NAPG – Gamma-soluble NSF attachment protein in Equus caballus

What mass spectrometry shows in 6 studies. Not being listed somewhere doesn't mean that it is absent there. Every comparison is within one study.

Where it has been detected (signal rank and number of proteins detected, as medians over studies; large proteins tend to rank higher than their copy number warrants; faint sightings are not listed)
• right atrium [rank 1100 of 3900 (2 studies, 780 to 1300)]
• left ventricle [rank 1100 of 3600 (2 studies, 810 to 1400)]
• right ventricle [rank 1400 of 4600 (1 study)]
• myofibroblasts [rank 1300 of 3200 (1 study)]
• left atrium [rank 1400 of 3100 (3 studies, 750 to 1400)]
• superficial digital flexor tendon [rank 1900 of 4600 (1 study)]
• common digital extensor tendon [rank 1900 of 3800 (1 study)]
• deep digital flexor tendon [rank 2000 of 3900 (1 study)]
• articular cartilage [rank 1700 of 3000 (1 study)]